Kifbp KIF-binding protein, Gallus gallus [Q5ZIL9]

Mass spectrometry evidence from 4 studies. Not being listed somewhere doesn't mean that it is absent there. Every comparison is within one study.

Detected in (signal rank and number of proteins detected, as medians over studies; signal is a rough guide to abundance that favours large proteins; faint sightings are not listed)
- brain: rank 2600 of 6300 (1 study)
- DT40 cells: rank 2500 of 5100 (2 studies, 2400 to 2600)
- midbrain: rank 3200 of 5800 (1 study)

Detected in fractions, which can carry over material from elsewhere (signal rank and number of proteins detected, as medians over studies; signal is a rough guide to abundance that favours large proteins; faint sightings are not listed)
- DT40 cells, chromatin: rank 1400 of 5700 (1 study)